Title: Oryza sativa Os07g0531500 protein (Os07g0531500)

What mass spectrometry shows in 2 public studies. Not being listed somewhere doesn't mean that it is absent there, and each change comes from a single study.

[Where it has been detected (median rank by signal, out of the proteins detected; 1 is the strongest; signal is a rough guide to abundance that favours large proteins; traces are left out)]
shoot [#2600 of 4300 (1 study)]
shoot (Oryza sativa with Rhizoctonia solani) [#2600 of 4300 (1 study)]
leaf [#3300 of 6200 (1 study)]

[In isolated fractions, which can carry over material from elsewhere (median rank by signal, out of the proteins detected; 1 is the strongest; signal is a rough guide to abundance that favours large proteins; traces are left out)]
shoot, extracellular vesicles [#1100 of 3900 (1 study)]